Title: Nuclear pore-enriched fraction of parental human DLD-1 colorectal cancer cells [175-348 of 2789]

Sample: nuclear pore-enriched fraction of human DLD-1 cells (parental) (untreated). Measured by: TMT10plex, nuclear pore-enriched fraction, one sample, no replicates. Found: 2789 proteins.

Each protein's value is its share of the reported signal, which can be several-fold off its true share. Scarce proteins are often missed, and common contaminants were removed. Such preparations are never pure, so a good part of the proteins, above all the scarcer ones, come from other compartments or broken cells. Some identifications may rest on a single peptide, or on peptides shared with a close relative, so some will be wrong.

DNA-directed RNA polymerase I subunit RPA1 (POLR1A): 0.11%; Serine/arginine repetitive matrix protein 1 (SRRM1): 0.11%; DNA replication licensing factor MCM7 (MCM7): 0.11%; Sister chromatid cohesion protein PDS5 homolog B (PDS5B): 0.11%; U4/U6.U5 tri-snRNP-associated protein 1 (SART1): 0.11%; Chromosome alignment-maintaining phosphoprotein 1 (CHAMP1): 0.11%; Nuclear mitotic apparatus protein 1 (NUMA1): 0.1%; DNA repair nuclease/redox regulator APEX1 (APEX1): 0.1%; Protocadherin Fat 1 (FAT1): 0.1%; Transcription intermediary factor 1-beta (TRIM28): 0.1%; SWI/SNF-related matrix-associated actin-dependent regulator of chromatin subfamily A member 5 (SMARCA5): 0.1%; Mitotic checkpoint protein BUB3 (BUB3): 0.1%; E3 ubiquitin-protein ligase UHRF1 (UHRF1): 0.1%; Proliferation-associated protein 2G4 (PA2G4): 0.1%; C-1-tetrahydrofolate synthase, cytoplasmic (MTHFD1): 0.1%; Transcription elongation factor SPT6 (SUPT6H): 0.099%; Chromobox protein homolog 5 (CBX5): 0.098%.
Dynamin-2 (DNM2): 0.098%; Signal-induced proliferation-associated 1-like protein 1 (SIPA1L1): 0.098%; Scaffold attachment factor B2 (SAFB2): 0.098%; Peptidyl-prolyl cis-trans isomerase FKBP3 (FKBP3): 0.098%; Gamma-adducin (ADD3): 0.098%; Centromere protein F (CENPF): 0.098%; Annexin A2 (ANXA2): 0.097%; Clathrin heavy chain 1 (CLTC): 0.096%; E3 ubiquitin-protein ligase RBBP6 (RBBP6): 0.096%; Nucleolar protein 58 (NOP58): 0.095%; THO complex subunit 1 (THOC1): 0.095%; Structural maintenance of chromosomes protein 5 (SMC5): 0.095%; WD repeat-containing protein 3 (WDR3): 0.092%; Telomere-associated protein RIF1 (RIF1): 0.092%; Bcl-2-associated transcription factor 1 (BCLAF1): 0.092%; Metastasis-associated protein MTA2 (MTA2): 0.092%; Replication factor C subunit 1 (RFC1): 0.092%.
Peroxiredoxin-1 (PRDX1): 0.091%; RNA cytidine acetyltransferase (NAT10): 0.09%; CAP-Gly domain-containing linker protein 1 (CLIP1): 0.089%; TP53-binding protein 1 (TP53BP1): 0.089%; DNA damage-binding protein 1 (DDB1): 0.089%; Probable ATP-dependent RNA helicase DDX46 (DDX46): 0.089%; Exosome RNA helicase MTR4 (MTREX): 0.089%; Nucleoporin p54 (NUP54): 0.088%; Pre-mRNA-processing factor 6 (PRPF6): 0.088%; Pinin (PNN): 0.087%; Cell division cycle 5-like protein (CDC5L): 0.087%; A-kinase anchor protein 9 (AKAP9): 0.087%; Ladinin-1 (LAD1): 0.086%; Actin-binding LIM protein 1 (ABLIM1): 0.086%; 28S rRNA (cytosine(4447)-C(5))-methyltransferase (NOP2): 0.086%; SNW domain-containing protein 1 (SNW1): 0.085%; Actin-like protein 6A (ACTL6A): 0.084%.
YLP motif-containing protein 1 (YLPM1): 0.084%; Afadin (AFDN): 0.083%; Epidermal growth factor receptor kinase substrate 8 (EPS8): 0.083%; Protein SON (SON): 0.082%; Eukaryotic translation initiation factor 5B (EIF5B): 0.082%; Small ribosomal subunit protein RACK1 (RACK1): 0.082%; Nuclear pore complex protein Nup205 (NUP205): 0.082%; SWI/SNF complex subunit SMARCC2 (SMARCC2): 0.081%; Grainyhead-like protein 2 homolog (GRHL2): 0.081%; Serine/threonine-protein kinase VRK1 (VRK1): 0.081%; ATP-dependent RNA helicase DDX3X (DDX3X): 0.081%; Periodic tryptophan protein 2 homolog (PWP2): 0.081%; Cleavage and polyadenylation specificity factor subunit 1 (CPSF1): 0.08%; Actin-related protein 2/3 complex subunit 1A (ARPC1A): 0.08%; Envoplakin (EVPL): 0.08%; Histone deacetylase 2 (HDAC2): 0.079%; Splicing factor 3A subunit 1 (SF3A1): 0.079%.
CCAAT/enhancer-binding protein zeta (CEBPZ): 0.078%; Protein Red (IK): 0.077%; SWI/SNF-related matrix-associated actin-dependent regulator of chromatin subfamily A member 4 (SMARCA4): 0.077%; Nuclear pore glycoprotein p62 (NUP62): 0.076%; ATP-dependent RNA helicase DDX1 (DDX1): 0.075%; Protein phosphatase 1 regulatory subunit 12A (PPP1R12A): 0.075%; Pre-mRNA cleavage complex 2 protein Pcf11 (PCF11): 0.075%; Transducin beta-like protein 3 (TBL3): 0.075%; Zinc finger MYM-type protein 2 (ZMYM2): 0.075%; Nucleoporin SEH1 (SEH1L): 0.074%; Double-strand break repair protein MRE11 (MRE11): 0.074%; Ubiquitin carboxyl-terminal hydrolase 39 (USP39): 0.074%; Exosome complex component 10 (EXOSC10): 0.074%; E1A-binding protein p400 (EP400): 0.073%; Nucleoporin NUP188 (NUP188): 0.073%; WD repeat-containing protein 5 (WDR5): 0.073%; Kinesin-like protein KIF2C (KIF2C): 0.073%.
RNA-binding protein 39 (RBM39): 0.073%; Nuclear pore complex protein Nup160 (NUP160): 0.073%; Mediator of RNA polymerase II transcription subunit 12 (MED12): 0.072%; Citron Rho-interacting kinase (CIT): 0.072%; Heterogeneous nuclear ribonucleoprotein L-like (HNRNPLL): 0.072%; Nucleoporin NUP35 (NUP35): 0.071%; Transcriptional repressor p66-alpha (GATAD2A): 0.071%; ATPase family AAA domain-containing protein 2 (ATAD2): 0.071%; Kinesin-like protein KIF2A (KIF2A): 0.071%; Actin, alpha skeletal muscle (ACTA1): 0.07%; X-ray repair cross-complementing protein 5 (XRCC5): 0.07%; Interleukin enhancer-binding factor 2 (ILF2): 0.07%; Sickle tail protein homolog (KIAA1217): 0.069%; ATPase MORC2 (MORC2): 0.069%; Targeting protein for Xklp2 (TPX2): 0.068%; General transcription factor 3C polypeptide 1 (GTF3C1): 0.068%; Poly(U)-binding-splicing factor PUF60 (PUF60): 0.068%.
Nuclear pore complex protein Nup155 (NUP155): 0.068%; Protein 4.1 (EPB41): 0.068%; Serine/threonine-protein kinase MRCK alpha (CDC42BPA): 0.068%; Nuclear pore membrane glycoprotein 210 (NUP210): 0.067%; Pogo transposable element with ZNF domain (POGZ): 0.067%; SWI/SNF-related matrix-associated actin-dependent regulator of chromatin subfamily E member 1 (SMARCE1): 0.067%; WD repeat-containing protein 43 (WDR43): 0.067%; E3 ubiquitin-protein ligase BRE1A (RNF20): 0.067%; Small ribosomal subunit protein eS1 (RPS3A): 0.066%; Isoleucine--tRNA ligase, cytoplasmic (IARS1): 0.066%; Periphilin-1 (PPHLN1): 0.066%; Unconventional myosin-XVIIIa (MYO18A): 0.066%; Quinone oxidoreductase (CRYZ): 0.065%; Transformation/transcription domain-associated protein (TRRAP): 0.065%; Actin, cytoplasmic 1 (ACTB): 0.065%; MYND-type zinc finger-containing chromatin reader ZMYND8 (ZMYND8): 0.065%; Pleiotropic regulator 1 (PLRG1): 0.064%.
Nuclear pore complex protein Nup88 (NUP88): 0.064%; Elongation factor 2 (EEF2): 0.063%; Death-inducer obliterator 1 (DIDO1): 0.063%; InaD-like protein (PATJ): 0.062%; Ubiquitin-associated protein 2-like (UBAP2L): 0.062%; Bromodomain-containing protein 2 (BRD2): 0.061%; Retinoic acid-induced protein 3 (GPRC5A): 0.061%; Peptidyl-prolyl cis-trans isomerase A (PPIA): 0.061%; Replication protein A 70 kDa DNA-binding subunit (RPA1): 0.061%; Zinc finger CCCH domain-containing protein 15 (ZC3H15): 0.061%; H/ACA ribonucleoprotein complex subunit DKC1 (DKC1): 0.061%; Heterogeneous nuclear ribonucleoprotein M (HNRNPM): 0.061%; HEAT repeat-containing protein 1 (HEATR1): 0.06%; Arginine--tRNA ligase, cytoplasmic (RARS1): 0.06%; Flap endonuclease 1 (FEN1): 0.06%; Septin-10 (SEPTIN10): 0.06%; RNA-binding protein with serine-rich domain 1 (RNPS1): 0.059%.
Alpha-actinin-4 (ACTN4): 0.059%; Nipped-B-like protein (NIPBL): 0.059%; Histone deacetylase 1 (HDAC1): 0.059%; Pleckstrin homology-like domain family B member 2 (PHLDB2): 0.059%; Stress-70 protein, mitochondrial (HSPA9): 0.058%; Lysine-specific histone demethylase 1A (KDM1A): 0.058%; DNA repair protein XRCC1 (XRCC1): 0.058%; Mediator of RNA polymerase II transcription subunit 1 (MED1): 0.058%; Galectin-8 (LGALS8): 0.058%; ELKS/Rab6-interacting/CAST family member 1 (ERC1): 0.058%; THO complex subunit 3 (THOC3): 0.058%; Eukaryotic translation initiation factor 2 subunit 3 (EIF2S3): 0.057%; Serine/arginine-rich splicing factor 11 (SRSF11): 0.057%; E3 ubiquitin-protein ligase BRE1B (RNF40): 0.057%; U3 small nucleolar ribonucleoprotein protein MPP10 (MPHOSPH10): 0.057%; Serine/arginine-rich splicing factor 1 (SRSF1): 0.057%; S1 RNA-binding domain-containing protein 1 (SRBD1): 0.057%.
Catenin delta-1 (CTNND1): 0.056%; Histone-binding protein RBBP7 (RBBP7): 0.056%; E3 ubiquitin/ISG15 ligase TRIM25 (TRIM25): 0.056%; Chromosome-associated kinesin KIF4A (KIF4A): 0.056%; Double-stranded RNA-specific adenosine deaminase (ADAR): 0.056%; Staphylococcal nuclease domain-containing protein 1 (SND1): 0.056%; Protein TASOR (TASOR): 0.056%; Double-strand-break repair protein rad21 homolog (RAD21): 0.056%; Kinesin-like protein KIF23 (KIF23): 0.055%; Ran GTPase-activating protein 1 (RANGAP1): 0.055%; pre-mRNA 3' end processing protein WDR33 (WDR33): 0.055%; Nibrin (NBN): 0.055%; Small ribosomal subunit protein uS2 (RPSA): 0.055%; Nucleosome-remodeling factor subunit BPTF (BPTF): 0.054%; Nuclear pore complex protein Nup50 (NUP50): 0.054%; c("Lamina-associated polypeptide 2, isoforms beta/gamma (TMPO): 0.054%; Flotillin-1 (FLOT1): 0.054%.
Serine/threonine-protein phosphatase 1 regulatory subunit 10 (PPP1R10): 0.054%; Biorientation of chromosomes in cell division protein 1-like 1 (BOD1L1): 0.054%; Sciellin (SCEL): 0.054%; Heat shock protein HSP 90-alpha (HSP90AA1): 0.054%.